**STRADB (STE20-related kinase adapter protein beta), Homo sapiens**

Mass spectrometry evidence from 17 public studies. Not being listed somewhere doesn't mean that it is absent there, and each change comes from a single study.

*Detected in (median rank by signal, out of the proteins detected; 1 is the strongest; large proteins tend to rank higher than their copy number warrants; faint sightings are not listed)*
* blood	no. 1100 of 3400 (1 study)
* intestinal organoid monolayers (Homo sapiens with microbial community)	no. 3700 of 6300 (1 study)
* induced hepatocytes	no. 3700 of 5900 (1 study)
* intestinal organoid monolayers	no. 4000 of 6300 (1 study)
* HepG2 cells	no. 4800 of 8400 (2 studies, 4700 to 5000)
* A549 cells (Homo sapiens with Influenza A virus)	no. 5800 of 8600 (1 study)
* D283 Med cells	no. 6100 of 9600 (1 study)

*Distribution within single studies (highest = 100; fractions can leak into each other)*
* fractions of neural stem cells: nucleus 100, whole 26, cytosol 23

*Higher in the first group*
* orthochromatic stage vs polychromatophilic stage — FACS-sorted erythroid cells from in vitro differentiation of human CD34+ hematopoietic stem and progenitor cells — 2.1× (n=4)
* replicative senescent vs proliferative, both ATP-supplemented — NP-40-soluble fraction of human IMR90 lung fibroblasts — 2.8× (n=4)
* serum starvation (0.01% FBS, 1 day) vs complete medium — proliferative early-passage human IMR90 lung fibroblasts — 2× (n=3)
* replicative senescence vs proliferative, both treated with 8 uM Bortezomib for 4 h — human IMR90 lung fibroblasts — 1.5× (n=4)
* induced hepatocytes vs iPSCs, both control — induced hepatocytes differentiated from human iPSCs in culture vs human induced pluripotent stem cells — 2.2× (n=5)
* day 1 vs day 0 of neuronal differentiation — H9 human embryonic stem cells differentiating into induced neurons by NGN2 induction — 1.5× (n=2)
* day 2 vs day 0 of neuronal differentiation — H9 human embryonic stem cells differentiating into induced neurons by NGN2 induction — 1.6× (n=2)
* day 4 vs day 0 of neuronal differentiation — H9 human embryonic stem cells differentiating into induced neurons by NGN2 induction — 2.3× (n=2)
* day 6 vs day 0 of neuronal differentiation — H9 human embryonic stem cells differentiating into induced neurons by NGN2 induction — 2.6× (n=2); this study has 3 more such comparisons
* day 14 of neuronal differentiation vs undifferentiated iPSCs — human KOLF2.1J iPSCs differentiated into neurons in culture — quantified only in day 14 (n=5)
* day 21 of neuronal differentiation vs undifferentiated iPSCs — human KOLF2.1J iPSCs differentiated into neurons in culture — quantified only in day 21 (n=5)

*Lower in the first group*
* hypoxia (1% O2, 1 week) vs normoxia (21% O2) — human HEK293 wild-type cells — 2.9× (n=3)

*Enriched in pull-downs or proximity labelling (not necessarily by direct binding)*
* lysosomal APEX2 (LAMP1) vs cytosolic APEX2 (NES) — streptavidin pull-downs of APEX2-biotinylated proteins from human HEK293T cells — 6.1× (n=3)
* PRICKLE2 miniTurboID vs miniTurboID alone — streptavidin pull-downs of biotinylated proteins from human HEK293 T-REx cells expressing miniTurboID-V5 — 4.6× (n=5)

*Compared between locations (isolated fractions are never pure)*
* 30,000 g pellet vs 10,000 g pellet — extracellular vesicles from conditioned medium of human Jurkat cells — 2.1× higher (n=3)
* 100,000 g pellet vs 10,000 g pellet — extracellular vesicles from conditioned medium of human Jurkat cells — 2.3× higher (n=3)
* nucleus vs whole cell input — human neural stem cells — 3.7× higher (n=4)
* nucleus vs cytosol — human neural stem cells — 4.3× higher (n=4)

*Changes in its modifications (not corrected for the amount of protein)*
* S304 phosphorylation (Q9C0K7): 10% serum (10 min) vs untreated — human HaCaT cells — 3.5× higher (n=4)
* Y30 phosphorylation (Q9C0K7): 10% serum (10 min) vs untreated — human HepG2 cells — 2.7× higher (n=4)